# Proteome of mature ungerminated pollen from the heat-sensitive tomato cultivar Heinz (1 to 100 of 2811)

Mature pollen grains were collected from Heinz, a tomato (Solanum lycopersicum) cultivar regarded as sensitive to heat, and analysed before germination. The study compares this cultivar with heat-tolerant ones to learn how pollen tubes keep growing at high temperature. Ungerminated pollen is the starting point before the tube emerges and elongates.

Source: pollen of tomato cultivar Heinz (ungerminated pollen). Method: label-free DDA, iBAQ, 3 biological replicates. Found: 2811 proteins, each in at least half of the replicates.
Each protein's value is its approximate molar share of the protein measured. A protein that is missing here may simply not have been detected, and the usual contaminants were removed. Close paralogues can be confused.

1. Solyc12g044630.2.1 Profilin (AHRD V3.3 *** A0A1U8F126_CAPAN) (T459_30447) from Capsicum annuum | 3%
2. Solyc06g075290.4.1 Vicilin-like protein antimicrobial peptides 2-2-like protein (AHRD V3.3 *** A0A2K3NI17_TRIPR) (A0A2K3NI17) from Trifolium pratense | 2.1%
3. Solyc03g046320.5.1 Late embryogenesis abundant protein (LEA) family protein (AHRD V3.11 *** tr (CTI12_AA335670) from Artemisia annua | 1.7%
4. Solyc11g042850.2.1 Carbohydrate kinase PfkB (AHRD V3.3 *** A0A200QYA5_9MAGN) (BVC80_8411g3) from Macleaya cordata | 1.5%
5. Solyc10g081510.2.1 ethylene-responsive methionine synthase (Solyc10g081510.2.1ethylene-responsivemet) | 1.4%
6. Solyc05g054480.3.1 Actin (AHRD V3.3 *** A0A2G2VVS8_CAPBA) (CQW23_24761) from Capsicum baccatum | 1.3%
7. Solyc07g007730.5.1 Defensin protein (AHRD V3.11 *** tr (LOC101263224) from Solanum lycopersicum | 1.3%
8. Solyc05g005820.5.1 Glyceraldehyde-3-phosphate dehydrogenase (AHRD V3.11 *** tr (T459_27594) from Capsicum annuum | 1.2%
9. Solyc12g098500.2.1 Adenosylhomocysteinase (AHRD V3.3 *** I3QHX5_NICBE) (I3QHX5) from Nicotiana benthamiana | 1.2%
10. Solyc09g009260.3.1 fructose-1,6-bisphosphate aldolase (Solyc09g009260.3.1fructose-1) | 1.1%
11. Solyc09g011790.3.1 PAR1-like protein (AHRD V3.3 *** A0A2U1KIG3_ARTAN) (CTI12_AA598570) from Artemisia annua | 1.1%
12. Solyc01g087070.4.1 ADP,ATP carrier protein, mitochondrial (AHRD V3.3 *** A0A2U1N934_ARTAN) (A0A2U1N934) from Artemisia annua | 1.1%
13. Solyc11g073210.2.1 11-S seed storage protein (AHRD V3.3 *** A0A200R651_9MAGN) (BVC80_1835g620) from Macleaya cordata | 1.1%
14. Solyc04g007550.4.1 ATP synthase subunit beta (AHRD V3.3 *** A0A2G2WS30_CAPBA) (CQW23_12210) from Capsicum baccatum | 1.1%
15. Solyc05g054060.3.1 UTP--glucose-1-phosphate uridylyltransferase (AHRD V3.3 *** A0A2G2ZK77_CAPAN) (T459_15356) from Capsicum annuum | 1.1%
16. Solyc02g089170.5.1 Alpha-1,4-glucan-protein synthase [udp-forming] 1 (AHRD V3.11 *** tr (A0A1J6L3S7) from Nicotiana attenuata | 1.1%
17. Solyc06g073190.3.1 fructokinase 2 (Solyc06g073190.3.1fructokinase2) | 0.95%
18. Solyc09g091040.3.1 late embryogenesis abundant protein 2-like (AHRD V3.3 *** A0A2I4G2D7_9ROSI) (LOC109004100) from Juglans regia | 0.94%
19. Solyc09g061960.3.1 Late embryogenesis abundant protein (AHRD V3.3 --* A0A200PQ87_9MAGN) (BVC80_1183g72) from Macleaya cordata | 0.91%
20. Solyc10g054910.1.1 Peptidyl-prolyl cis-trans isomerase (AHRD V3.3 *** A0A2G2W9L6_CAPBA) (CQW23_20723) from Capsicum baccatum | 0.86%
21. Solyc04g150111.1.1 ozone-responsive stress-like protein (DUF1138) (AHRD V3.3 *** AT1G01170.2) (A0A1Q3B532) from Cephalotus follicularis | 0.81%
22. Solyc06g067980.3.1 repressed By RIM1.1 (Solyc06g067980.3.1repressedByRIM1.1) | 0.72%
23. Solyc02g089580.3.1 Late embryogenesis abundant protein (LEA) family protein (AHRD V3.3 -** AT5G38760.1) (Solyc02g089580.3.1Lateembryogenesisabund) | 0.69%
24. Solyc10g085550.3.1 Enolase (AHRD V3.3 *** A0A200Q2G1_9MAGN) (BVC80_1711g26) from Macleaya cordata | 0.63%
25. Solyc11g069097.2.1 Elongation factor 1-alpha (AHRD V3.11 *** tr (A0A1U8EL12) from Capsicum annuum | 0.59%
26. Solyc00g500358.1.1 ATP synthase subunit alpha (AHRD V3.3 *** A0A2H4NB27_SOLLC) (A0A2H4NB27) | 0.58%
27. Solyc12g006313.1.1 Pectin lyase-like superfamily protein (AHRD V3.3 *** Q9SFD2_ARATH) (Q9SFD2) from Arabidopsis thaliana | 0.57%
28. Solyc02g067080.5.1 UDP-glucose 6-dehydrogenase (AHRD V3.11 *** tr (LOC107796541) from Nicotiana tabacum | 0.56%
29. Solyc12g098490.2.1 Serine hydroxymethyltransferase (AHRD V3.3 *** A0A2G3CI35_CAPCH) (A0A2G3CI35) | 0.56%
30. Solyc12g055830.2.1 Soluble inorganic pyrophosphatase (AHRD V3.3 *** A0A2G2VH82_CAPBA) (CQW23_28683) from Capsicum baccatum | 0.51%
31. Solyc11g005680.2.1 40S ribosomal protein S18 (AHRD V3.3 *** A0A2G3B1S6_CAPCH) (A0A2G3B1S6) | 0.5%
32. Solyc02g089570.3.1 stress-induced protein KIN2-like (AHRD V3.3 *** XP_004232116.1) (Solyc02g089570.3.1stress-inducedproteinK) | 0.49%
33. Solyc05g005190.3.1 ADP-ribosylation factor (AHRD V3.3 *** A0A2U1LV56_ARTAN) (CTI12_AA447570) from Artemisia annua | 0.49%
34. Solyc09g005720.3.1 60S ribosomal protein L23a (AHRD V3.3 *-* A0A2G2YLF5_CAPAN) (T459_25687) from Capsicum annuum | 0.48%
35. Solyc01g094400.3.1 Actin-depolymerizing factor (AHRD V3.3 *** A0A2G3BT36_CAPCH) (A0A2G3BT36) | 0.47%
36. Solyc12g096300.2.1 40S ribosomal protein S6 (AHRD V3.3 *** Q3HVK4_SOLTU) (RPS6a) from Solanum lycopersicum | 0.47%
37. Solyc10g051373.1.1 RNA-binding protein (AHRD V3.3 *-* O24106_NICGU) (O24106) from Nicotiana glutinosa | 0.46%
38. Solyc12g014180.2.1 Malate dehydrogenase (AHRD V3.3 *** A0A2G2X2U9_CAPBA) (CQW23_06233) from Capsicum baccatum | 0.46%
39. Solyc06g008660.3.1 major pollen allergen Ole e 6-like (AHRD V3.3 -** XP_019069903.1) (Solyc06g008660.3.1majorpollenallergenOle) | 0.46%
40. Solyc06g075180.1.1 60S ribosomal protein L12 (AHRD V3.3 *** Q6RJY1_CAPAN) (T459_18183) from Capsicum annuum | 0.45%
41. Solyc01g060070.3.1 Outer envelope pore protein 16-2, chloroplastic (AHRD V3.3 *** A0A2G2XR36_CAPBA),Pfam:PF02466 (A0A2G2XR36) from Capsicum baccatum | 0.44%
42. Solyc11g072450.2.1 ATP synthase subunit d, mitochondrial (AHRD V3.3 *** A0A1U8ELT5_CAPAN) (A0A1U8ELT5) from Capsicum annuum | 0.43%
43. Solyc05g053450.3.1 late embryogenesis abundant protein 1-like (AHRD V3.3 *** A0A2I4DKC7_9ROSI) (LOC108980977) from Juglans regia | 0.43%
44. Solyc10g086190.3.1 Adenosine kinase (AHRD V3.3 *** A0A1U8FGB1_CAPAN) (T459_25759) from Capsicum annuum | 0.39%
45. Solyc06g062800.5.1 Eukaryotic initiation factor 4A (ATP-dependent RNA helicase eIF4A) (AHRD V3.11 *** tr (CHLNCDRAFT_59745) from Chlorella variabilis | 0.39%
46. Solyc11g066060.4.1 70 kDa heat shock protein (AHRD V3.11 *** tr (Os01g0840100) from Oryza sativa | 0.38%
47. Solyc03g006170.4.1 Pollen allergen Ole e.1 (Solyc03g006170.4.1PollenallergenOlee.1) | 0.38%
48. Solyc04g011510.5.1 Triosephosphate isomerase (AHRD V3.11 *** tr (M569_05625) from Genlisea aurea | 0.38%
49. Solyc10g078630.2.1 40S ribosomal protein S28 (AHRD V3.3 *** A0A2G3BI08_CAPCH) (A0A2G3BI08) | 0.37%
50. Solyc03g093360.3.1 PLAT/LH2 domain (AHRD V3.3 *** A0A200QDT2_9MAGN) (BVC80_723g17) from Macleaya cordata | 0.35%
51. Solyc11g062190.2.1 ADP,ATP carrier protein, mitochondrial (AHRD V3.3 *** A0A2G3CB84_CAPCH) (Solyc11g062190.2.1ADP) | 0.34%
52. Solyc09g010100.3.1 Ribosomal protein S.1 (A0A2G2YPH6) from Capsicum annuum | 0.34%
53. Solyc06g005260.3.1 Glutaredoxin (AHRD V3.3 *** A0A2G2XHT5_CAPBA) (CQW23_05531) from Capsicum baccatum | 0.34%
54. Solyc07g066600.3.1 Phosphoglycerate kinase (AHRD V3.3 *** A0A2G3C3B1_CAPCH) (A0A2G3C3B1) | 0.32%
55. Solyc01g088480.3.1 UMP-CMP kinase (AHRD V3.3 *** A0A2G2XT48_CAPBA),Pfam:PF00406 (A0A2G2XT48) from Capsicum baccatum | 0.32%
56. Solyc01g111540.4.1 Beta-galactosidase (AHRD V3.3 *** A0A2G3ATV6_CAPCH) (A0A2G3ATV6) | 0.32%
57. Solyc12g008630.2.1 Mitochondrial processing peptidase (AHRD V3.3 *** S8DRX8_9LAMI) (M569_12218) from Genlisea aurea | 0.31%
58. Solyc01g103220.3.1 Cytochrome c (AHRD V3.3 *** A0A2G3BUT2_CAPCH) (A0A2G3BUT2) | 0.31%
59. Solyc06g075260.3.1 vicilin-like seed storage protein isoform .1 (Solyc06g075260.3.1vicilin-likeseedstorag) | 0.3%
60. Solyc12g042920.2.1 Cytochrome .1 (Solyc12g042920.2.1Cytochrome.1) | 0.3%
61. Solyc05g051250.3.1 Glutamine synthetase (AHRD V3.3 *** A0A1U8GYF5_CAPAN) (T459_14900) from Capsicum annuum | 0.3%
62. Solyc03g044210.5.1 vicilin-like seed storage protein isoform X1 (AHRD V3.11 *** tr (A0A2I4GN49) | 0.3%
63. Solyc12g010930.2.1 60S ribosomal protein L.1 (Solyc12g010930.2.160SribosomalproteinL.1) | 0.3%
64. Solyc01g090710.4.1 Malate dehydrogenase (AHRD V3.11 *** tr (cMDH) from Solanum lycopersicum | 0.3%
65. Solyc10g078620.1.1 40S ribosomal protein S5 (AHRD V3.3 *** A0A1U8EKR1_CAPAN) (T459_32758) from Capsicum annuum | 0.29%
66. Solyc07g006650.4.1 Xylose isomerase (AHRD V3.3 *** A0A1U8H8G3_CAPAN) (T459_18724) from Capsicum annuum | 0.29%
67. Solyc09g065330.3.1 40S ribosomal protein S24 (AHRD V3.3 *** A0A1U8H1N3_CAPAN) (A0A1U8H1N3) from Capsicum annuum | 0.29%
68. Solyc07g044870.5.1 Pectin lyase-like superfamily protein (AHRD V3.11 *** tr (F17A17.16) from Arabidopsis thaliana | 0.29%
69. Solyc06g076870.5.1 60S acidic ribosomal protein P0 (AHRD V3.11 *** tr (CQW23_16052) from Capsicum baccatum | 0.29%
70. Solyc01g096580.3.1 40S ribosomal protein S20 (AHRD V3.3 *** A0A2G3BTN1_CAPCH) (A0A2G3BTN1) | 0.28%
71. Solyc06g072510.4.1 Phosphate carrier protein, mitochondrial (AHRD V3.3 *** A0A2G2V878_CAPBA) (A0A2G2V878) from Capsicum baccatum | 0.27%
72. Solyc04g074510.3.1 tft3 14-3-3 (Solyc04g074510.3.1tft314-3-3) | 0.27%
73. Solyc06g075320.3.1 vicilin-like seed storage protein isoform .1 (Solyc06g075320.3.1vicilin-likeseedstorag) | 0.27%
74. Solyc08g075700.3.1 60S ribosomal protein L13 (AHRD V3.3 *** A0A1U8GMG9_CAPAN) (T459_01017) from Capsicum annuum | 0.27%
75. Solyc03g063150.3.1 L-ascorbate oxidase-like protein (AHRD V3.3 *** A0A2G2VEA3_CAPBA) (CQW23_27647) from Capsicum baccatum | 0.26%
76. Solyc01g008090.4.1 40S ribosomal protein S27 (AHRD V3.3 *** S8E0G1_9LAMI) (S8E0G1) from Genlisea aurea | 0.26%
77. Solyc11g072190.2.1 Elongation factor 1-beta (AHRD V3.3 *** A0A1U8EW17_CAPAN) (T459_33160) from Capsicum annuum | 0.26%
78. Solyc04g045340.3.1 Phosphoglucomutase, cytoplasmic (AHRD V3.3 *** A0A2G2XRQ6_CAPBA) (A0A2G2XRQ6) from Capsicum baccatum | 0.26%
79. Solyc10g049890.3.1 D-3-phosphoglycerate dehydrogenase (AHRD V3.3 *** A0A2G2VSK7_CAPBA) (CQW23_23652) from Capsicum baccatum | 0.26%
80. Solyc03g097680.4.1 Pyruvate dehydrogenase .1 (Solyc03g097680.4.1Pyruvatedehydrogenase.) | 0.26%
81. Solyc04g072047.1.1 MALE GAMETOPHYTE DEFECTIVE.1 (Solyc04g072047.1.1MALEGAMETOPHYTEDEFECTI) | 0.25%
82. Solyc01g089970.3.1 Nucleoside diphosphate kinase (AHRD V3.3 *** A0A1U8EKT2_CAPAN) (T459_03238) from Capsicum annuum | 0.25%
83. Solyc02g067460.3.1 Mitochondrial outer membrane protein porin (AHRD V3.3 *** A0A2K3KY08_TRIPR) (L195_g027041) from Trifolium pratense | 0.25%
84. Solyc07g009330.5.1 60S acidic ribosomal protein P3 (AHRD V3.11 *** tr (T459_19665) from Capsicum annuum | 0.24%
85. Solyc03g112360.1.1 60S ribosomal protein L27a (AHRD V3.3 *** A0A2G3CYL3_CAPCH) (A0A2G3CYL3) | 0.24%
86. Solyc10g083970.1.1 S-adenosylmethionine synthase (AHRD V3.3 *** A0A1U8EAC9_CAPAN) (T459_26081) from Capsicum annuum | 0.24%
87. Solyc09g090610.3.1 Ribosomal protein L17 (AHRD V3.3 *** Q5I7K4_WHEAT) (Q5I7K4) from Triticum aestivum | 0.24%
88. Solyc01g068045.2.1 Ubiquitin (AHRD V3.11 *** tr (B2W3N0) from Pyrenophora tritici-repentis | 0.23%
89. Solyc01g099670.3.1 meloidogyne-induced giant cell protein db212 (Solyc01g099670.3.1meloidogyne-inducedgia) | 0.23%
90. Solyc04g074300.3.1 40S ribosomal protein S2 (AHRD V3.3 *** A0A2G2ZPD5_CAPAN) (A0A2G2ZPD5) from Capsicum annuum | 0.23%
91. Solyc11g068400.2.1 Cytochrome b-.1 (Solyc11g068400.2.1Cytochromeb-.1) | 0.22%
92. Solyc01g097960.3.1 Late embryogenesis abundant protein D-34 (AHRD V3.3 *** A0A2G2W7N8_CAPBA) (CQW23_20102) from Capsicum baccatum | 0.22%
93. Solyc05g053555.1.1 ribosome biogenesis NEP1-like protein (AHRD V3.3 *** AT1G63060.1) (Solyc05g053555.1.1ribosomebiogenesisNEP1) | 0.22%
94. Solyc03g006360.3.1 Auxin-repressed protein (AHRD V3.3 *** A9YSI8_TOBAC) (ARP1) from Nicotiana tabacum | 0.22%
95. Solyc04g077020.3.1 Tubulin alpha chain (AHRD V3.3 *** A0A1U8GD16_CAPAN) (T459_12874) from Capsicum annuum | 0.22%
96. Solyc02g065740.3.1 alpha-1,4-glucan-protein synthase (Solyc02g065740.3.1alpha-1) | 0.22%
97. Solyc04g012120.3.1 SIG5 14-3-3 family protein (Solyc04g012120.3.1SIG514-3-3familyprotei) | 0.22%
98. Solyc06g083610.3.1 Late embryogenesis abundant protein (LEA) family protein (AHRD V3.3 *** AT4G13230.1) (Solyc06g083610.3.1Lateembryogenesisabund) | 0.22%
99. Solyc02g085150.4.1 Late embryogenesis abundant (LEA) protein (AHRD V3.3 *** A0A1P8B7I6_ARATH) (AP22.17) from Arabidopsis thaliana | 0.22%
100. Solyc12g008700.3.1 40S ribosomal protein S30 (AHRD V3.3 *** F2EKP2_HORVV) (F2EKP2) from Hordeum vulgare | 0.21%

Profilin, actin and actin-depolymerizing factor rank high, which fits the actin cytoskeleton that pollen stores ahead of rapid tube growth. Late embryogenesis abundant proteins, vicilin-like and 11S storage-type proteins reflect the dehydrated, dormant state of mature pollen. Enzymes making sugar-nucleotide precursors for cell walls, such as UDP-glucose pyrophosphorylase, UDP-glucose 6-dehydrogenase and alpha-1,4-glucan-protein synthase, are also prominent.